**Large ribosomal subunit protein eL37 (RPL37) in Bos taurus [P79244]**

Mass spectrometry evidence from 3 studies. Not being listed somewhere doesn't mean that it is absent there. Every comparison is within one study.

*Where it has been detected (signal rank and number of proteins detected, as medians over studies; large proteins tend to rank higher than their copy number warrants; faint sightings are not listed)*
- kidney	#3600 of 5200 (1 study)

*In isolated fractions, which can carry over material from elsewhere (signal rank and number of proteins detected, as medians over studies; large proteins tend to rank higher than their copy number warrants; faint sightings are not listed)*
- uterine fluid, extracellular vesicles	#520 of 2100 (1 study)

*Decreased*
- conventional differentiation medium vs undifferentiated myoblasts in myoblast medium — primary bovine myoblast lines derived from skeletal muscle and expanded in culture — 1.7× (n=2)